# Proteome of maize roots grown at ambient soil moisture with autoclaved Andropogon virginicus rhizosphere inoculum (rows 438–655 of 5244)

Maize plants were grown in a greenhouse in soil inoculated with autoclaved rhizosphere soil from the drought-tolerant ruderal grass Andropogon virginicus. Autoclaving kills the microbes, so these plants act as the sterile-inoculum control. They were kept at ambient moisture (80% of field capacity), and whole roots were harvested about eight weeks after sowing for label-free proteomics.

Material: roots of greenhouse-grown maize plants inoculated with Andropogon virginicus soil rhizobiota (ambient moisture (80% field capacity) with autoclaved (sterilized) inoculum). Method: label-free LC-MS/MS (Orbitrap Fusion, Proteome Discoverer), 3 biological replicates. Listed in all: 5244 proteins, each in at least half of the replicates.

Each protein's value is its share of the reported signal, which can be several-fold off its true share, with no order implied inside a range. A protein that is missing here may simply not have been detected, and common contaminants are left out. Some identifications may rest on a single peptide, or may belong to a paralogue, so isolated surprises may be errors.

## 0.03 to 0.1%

| Gene or accession | Description |
| --- | --- |
| A0A317Y3S5 | submitted name: Mitochondrial carnitine/acylcarnitine carrier-like protein |
| A0A317Y650 | Eukaryotic translation initiation factor 3 subunit B |
| A0A317Y9W8 | Pyruvate decarboxylase |
| A0A317YAB0 | Adenine phosphoribosyltransferase |
| A0A317YBN3 | submitted name: Chemocyanin |
| A0A3L6DC57 | submitted name: Protein EARLY-RESPONSIVE TO DEHYDRATION 7, chloroplastic |
| A0A3L6DQI5 | Isocitrate dehydrogenase |
| A0A3L6E9S4 | Peptidyl-prolyl cis-trans isomerase |
| A0A3L6EAL0 | submitted name: Polygalacturonase inhibitor 1 |
| A0A3L6EMS2 | Proteasome subunit alpha type |
| A0A3L6EMW6 | Mitochondrial Rho GTPase |
| A0A3L6FEJ5 | Phospholipase D |
| A0A3L6G249 | submitted name: 40S ribosomal protein S16 |
| A0A3L6GC78 | submitted name: Uncharacterized protein sll0103 |
| A0A3L6GD51 | Glutathione transferase |
| AFRR_0 | submitted name: Monodehydroascorbate reductase |
| AMADH1A | Aminoaldehyde dehydrogenase 1a |
| At1g22800_3 | submitted name: Putative methyltransferase |
| At3g62120_0 | Prolyl-tRNA synthetase |
| atp8 | Mitochondrial protein YMF19 |
| B4FQA2 | SOR_SNZ domain-containing protein |
| B4FU73 | FAS1 domain-containing protein |
| B6SIG5 | submitted name: Triosephosphate isomerase, cytosolic |
| B6SQQ0 | Inorganic diphosphatase |
| B6SXH1 | Jacalin-type lectin domain-containing protein |
| B6T878 | Histone H2B |
| B6T8M9 | Prohibitin |
| B6TC95 | submitted name: Histone H1 |
| B6TDA9 | Thioredoxin-dependent peroxiredoxin |
| B6TK66 | submitted name: Embryonic protein DC-8 |
| B6TLL8 | Citrulline--aspartate ligase |
| B6TLT8 | submitted name: Chaperonin |
| B6TSC6 | submitted name: T-complex protein 1 subunit epsilon |
| B6TWC3 | Germin-like protein |
| B6UC77 | Dirigent protein |
| B7ZXI0 | Uncharacterized protein |
| B8A2W6 | Mitochondrial-processing peptidase subunit alpha |
| C0PJ26 | RNA helicase |
| C9009 | submitted name: Putative alanine aminotransferase |
| CCOAOMT1 | Caffeoyl-CoA O-methyltransferase 1 |
| cox2 | Cytochrome c oxidase subunit 2 |
| eIF-2gamma_0 | Protein-synthesizing GTPase |
| ERD4 | submitted name: CSC1-like protein ERD4 |
| GDCST | Aminomethyltransferase |
| GF14A_0 | submitted name: 14-3-3-like protein GF14-A |
| GME-1 | submitted name: GDP-mannose 3,5-epimerase 1 |
| GSTF10_2 | Glutathione transferase |
| GSTF11_0 | Glutathione transferase |
| HMGIY2 | HMG-Y-related protein A |
| Ipo5_0 | submitted name: Importin-5 |
| KPYC_1 | Pyruvate kinase |
| LOC100037812 | submitted name: Aldose reductase |
| LOC100191552 | submitted name: 17.4 kDa class I heat shock protein |
| LOC100191862 | submitted name: dTDP-glucose dehydratase homolog csu219 |
| LOC100193565 | Vesicle-fusing ATPase |
| LOC100194044 | submitted name: 40S ribosomal protein S20 |
| LOC100194128 | Xylose isomerase |
| LOC100194161 | L-ascorbate peroxidase |
| LOC100194239 | submitted name: NADH ubiquinone oxidoreductase B14 subunit |
| LOC100272437 | submitted name: MAP3K-like protein kinase |
| LOC100272558 | submitted name: Alpha/beta-Hydrolases superfamily protein |
| LOC100272801 | submitted name: Trans-cinnamate 4-monooxygenase |
| LOC100272911 | submitted name: Heat shock 70 kDa protein 5 |
| LOC100272983 | Indole-3-glycerol-phosphate synthase |
| LOC100273061 | Peroxidase |
| LOC100274064 | submitted name: 26S protease regulatory subunit 7 homolog A |
| LOC100274311 | Methylmalonate-semialdehyde dehydrogenase (CoA acylating) |
| LOC100277779 | Uncharacterized protein |
| LOC100282052 | Glutaredoxin-dependent peroxiredoxin |
| LOC100282199 | Chorismate synthase |
| LOC100282202 | submitted name: Calmodulin |
| LOC100282431 | Peroxidase |
| LOC100282446 | submitted name: Elongation factor 1-gamma 3 |
| LOC100282447 | Glutathione transferase |
| LOC100282690 | Epimerase domain-containing protein |
| LOC100283015 | S-methyl-5-thioribose kinase |
| LOC100283202 | submitted name: Blue copper protein |
| LOC100283901 | submitted name: Ras-related protein RABH1b |
| LOC100284180 | 40S ribosomal protein S24 |
| LOC100285573 | submitted name: Hexose transporter |
| LOC100286342 | Proteasome subunit beta |
| LOC100383299 | submitted name: Villin-4 |
| LOC103626016 | Threonyl-tRNA synthetase |
| LOC103629384 | submitted name: Chaperonin 60 subunit beta 2 chloroplastic |
| LOC103646667 | submitted name: Putative translation elongation/initiation factor family protein |
| LOC103647355 | Leucyl-tRNA synthetase |
| LOC103649684 | NADH-cytochrome b5 reductase |
| LOC103654691 | 3-hydroxyacyl-CoA dehydrogenase |
| LOC541810 | Coatomer subunit delta |
| LOC542284 | Ribosomal protein L19 |
| LOC542304 | submitted name: Abscisic acid stress ripening1 |
| LOC542747 | Eukaryotic translation initiation factor 3 subunit A |
| LOC778431 | Delta-1-pyrroline-5-carboxylate synthase |
| LOX12 | Lipoxygenase |
| MGL3 | Late embryogenesis abundant protein, group 3 |
| mis1 | submitted name: Putative aldehyde dehydrogenase MIS1 |
| NUDT3 | submitted name: Nudix hydrolase 3 |
| Os05g0108800_0 | submitted name: Cytochrome b5 |
| P00056 | Cytochrome c |
| PAO_0 | submitted name: Polyamine oxidase |
| PDIL2-1_2 | Protein disulfide-isomerase |
| PER1_4 | Peroxidase |
| PER66 | Peroxidase |
| PFK | ATP-dependent 6-phosphofructokinase |
| pltp_0 | submitted name: Phosphatidylglycerol/phosphatidylinositol transfer protein |
| RANGAP1_1 | submitted name: RAN GTPase-activating protein 1 |
| rf2c | submitted name: Aldehyde dehydrogenase 2-3 |
| RPL27AC_0 | submitted name: 60S ribosomal protein L27a-3 |
| RPL27C_3 | 60S ribosomal protein L27 |
| RPL28A_0 | submitted name: 60S ribosomal protein L28-1 |
| RPL4A_2 | submitted name: 60S ribosomal protein L4-1 |
| SDL5A_1 | submitted name: Dynamin-related protein 5A |
| tal_1 | Transaldolase |
| TGD2_0 | submitted name: Protein TRIGALACTOSYLDIACYLGLYCEROL 2, chloroplastic |
| THFS | Formyltetrahydrofolate synthetase |
| trpB2 | Tryptophan synthase |
| TYRAAT2_2 | submitted name: Arogenate dehydrogenase 2, chloroplastic |
| UCRI_2 | Cytochrome b-c1 complex subunit Rieske, mitochondrial |
| ZEAMMB73_Zm00001d001966 | submitted name: 26S proteasome non-ATPase regulatory subunit 7 homolog A |
| ZEAMMB73_Zm00001d003081 | submitted name: Glutaredoxin homolog1 |
| ZEAMMB73_Zm00001d003566 | submitted name: 26S proteasome non-ATPase regulatory subunit 11-like protein |
| ZEAMMB73_Zm00001d004986 | submitted name: RNA-binding (RRM/RBD/RNP motifs) family protein |
| ZEAMMB73_Zm00001d005421 | submitted name: Aquaporin PIP2-2 |
| ZEAMMB73_Zm00001d006296 | Valyl-tRNA synthetase |
| ZEAMMB73_Zm00001d008189 | submitted name: Retrotransposon protein SINE subclass |
| ZEAMMB73_Zm00001d010413 | ER membrane protein complex subunit 1 |
| ZEAMMB73_Zm00001d010950 | Glutamate--cysteine ligase |
| ZEAMMB73_Zm00001d011855 | OMPdecase |
| ZEAMMB73_Zm00001d012815 | submitted name: Protein EXPORTIN 1A |
| ZEAMMB73_Zm00001d012886 | 40S ribosomal protein S21 |
| ZEAMMB73_Zm00001d014732 | Peptidyl-prolyl cis-trans isomerase |
| ZEAMMB73_Zm00001d015886 | submitted name: 26S protease regulatory subunit 6B-like protein |
| ZEAMMB73_Zm00001d018386 | Aspartate transaminase |
| ZEAMMB73_Zm00001d018555 | Homoserine kinase |
| ZEAMMB73_Zm00001d019497 | submitted name: Heteroglycan glucosidase 1 |
| ZEAMMB73_Zm00001d022277 | submitted name: TolB protein-related |
| ZEAMMB73_Zm00001d024274 | Obg-like ATPase 1 |
| ZEAMMB73_Zm00001d026265 | 26S proteasome non-ATPase regulatory subunit 1 homolog |
| ZEAMMB73_Zm00001d028093 | Calcium-transporting ATPase |
| ZEAMMB73_Zm00001d028426 | submitted name: 40S ribosomal protein S20-1 |
| ZEAMMB73_Zm00001d030694 | submitted name: Thaumatin-like protein |
| ZEAMMB73_Zm00001d031929 | submitted name: Dihydroxy-acid dehydratase chloroplastic |
| ZEAMMB73_Zm00001d033108 | Lysine--tRNA ligase |
| ZEAMMB73_Zm00001d033746 | Phosphoglucomutase (alpha-D-glucose-1,6-bisphosphate-dependent) |
| ZEAMMB73_Zm00001d037004 | submitted name: Ras-related protein RABA1d |
| ZEAMMB73_Zm00001d037279 | Dynamin GTPase |
| ZEAMMB73_Zm00001d037333 | submitted name: Ketose-bisphosphate aldolase class-II family protein |
| ZEAMMB73_Zm00001d038865 | submitted name: 60S ribosomal protein L28-1 |
| ZEAMMB73_Zm00001d038929 | ATP synthase subunit beta |
| ZEAMMB73_Zm00001d041035 | Ubiquitinyl hydrolase 1 |
| ZEAMMB73_Zm00001d047464 | submitted name: Beta-adaptin-like protein C |
| ZEAMMB73_Zm00001d048065 | Tubulin alpha chain |
| ZEAMMB73_Zm00001d048403 | Proteasome subunit alpha type |
| ZEAMMB73_Zm00001d050125 | UDP-glucose-fructose-phosphate glucosyltransferase |
| ZEAMMB73_Zm00001d052457 | Calcium-transporting ATPase |
| ZEAMMB73_Zm00001d053609 | Coatomer subunit beta' |
| ZEAMMB73_Zm00001d054107 | submitted name: FAM10 family protein |
| Zm00014a_011917 | Putrescine hydroxycinnamoyltransferase 1 |
| Zm00014a_031434 | submitted name: Varicose-related protein |
| Zm00014a_033724 | submitted name: Dihydropyrimidine dehydrogenase (NADP(+)), chloroplastic |
| Zm00014a_037804 | Carboxypeptidase |
| Zm00014a_039162 | submitted name: Long chain acyl-CoA synthetase 8 |
| Zm00014a_043592 | submitted name: Ras-related protein Rab-2-B |

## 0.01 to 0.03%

| Id | Description |
| --- | --- |
| A0A3L6DTM1 | submitted name: Uncharacterized protein |
| A0A3L6E8U2 | 3-oxoacyl-[acyl-carrier-protein] synthase |
| A0A3L6EKF5 | NAD(P)H dehydrogenase (quinone) |
| A0A3L6ERH1 | submitted name: Actin-1 |
| AG118 | submitted name: Acetylornithine aminotransferase, mitochondrial |
| At3g02090_2 | submitted name: Putative mitochondrial-processing peptidase subunit beta, mitochondrial |
| B4FFJ4 | Alpha-galactosidase |
| B6ST53 | submitted name: Fasciclin-like arabinogalactan protein 7 |
| B6ST82 | HMA domain-containing protein |
| B6T4X5 | submitted name: 2-hydroxy-3-oxopropionate reductase |
| B6THJ2 | submitted name: Mitochondrial uncoupling protein 3 |
| B6U1T9 | submitted name: 2-hydroxyphytanoyl-CoA lyase |
| B6U3T7 | submitted name: Aquaporin TIP2.1 |
| B8A0J2 | Heat shock 70 kDa protein 17 |
| CARB_1 | Carbamoyl-phosphate synthase (glutamine-hydrolyzing) |
| LOC100191240 | submitted name: Putative aldo-keto reductase 4 |
| LOC100191469 | Acyl-coenzyme A oxidase |
| LOC100191891 | submitted name: RNA-binding (RRM/RBD/RNP motifs) family protein |
| LOC100193148 | submitted name: 5'-methylthioadenosine/S-adenosylhomocysteine nucleosidase 2 |
| LOC100217166 | 26S proteasome regulatory subunit RPN11 |
| LOC100279562 | Protein kinase domain-containing protein |
| LOC100281588 | Purple acid phosphatase |
| LOC100282267 | submitted name: Actin-1 |
| LOC100282819 | submitted name: 60S acidic ribosomal protein P1 |
| LOC100283365 | submitted name: HXXXD-type acyl-transferase family protein |
| LOC100283445 | submitted name: LL-diaminopimelate aminotransferase chloroplastic |
| LOC100283920 | submitted name: 3-hydroxyisobutyryl-CoA hydrolase-like protein 5 |
| LOC100284902 | 3-isopropylmalate dehydratase |
| LOC100286003 | submitted name: Heat shock protein 90-6 mitochondrial |
| LOC100383320 | Glutamyl-tRNA synthetase |
| LOC103649953 | Importin subunit alpha |
| LOC541991 | submitted name: Glutathione transferase6 |
| LOC542631 | submitted name: Glutathione S-transferase GSTU6 |
| mbd115 | submitted name: Brain acid soluble protein 1 |
| nad9 | submitted name: NADH dehydrogenase, subunit 9 |
| Os05g0567100_4 | submitted name: Aspartic proteinase oryzasin-1 |
| Os08g0459700_1 | Germin-like protein |
| PR1_10 | submitted name: Pathogenesis-related protein 1 |
| QCR7_1 | Cytochrome b-c1 complex subunit 7 |
| RBG2_0 | submitted name: Glycine-rich RNA-binding protein 2, mitochondrial |
| RIC1_3 | submitted name: Ras-related protein RIC1 |
| RPP2B | Large ribosomal subunit protein P2B |
| SPP1 | Sucrose-phosphatase 1 |
| vdac2 | submitted name: Outer mitochondrial membrane protein porin |
| ZEAMMB73_Zm00001d002166 | Eukaryotic translation initiation factor 3 subunit C |
| ZEAMMB73_Zm00001d003220 | submitted name: ATP/GTP binding protein |
| ZEAMMB73_Zm00001d003712 | submitted name: Abscisic acid stress ripening3 |
| ZEAMMB73_Zm00001d009182 | 3-hydroxyacyl-CoA dehydrogenase |
| ZEAMMB73_Zm00001d017036 | Glycerophosphodiester phosphodiesterase |
| ZEAMMB73_Zm00001d049042 | Methylthioribose-1-phosphate isomerase |
| ZEAMMB73_Zm00001d052316 | Ferritin |
| ZEAMMB73_Zm00001d053800 | Glycine cleavage system H protein |
| Zm00014a_034173 | submitted name: Protein RETICULATA-RELATED 4, chloroplastic |
| Zm00014a_035612 | submitted name: Wheatwin-2 |
| Zm00014a_037925 | Cysteine proteinase inhibitor |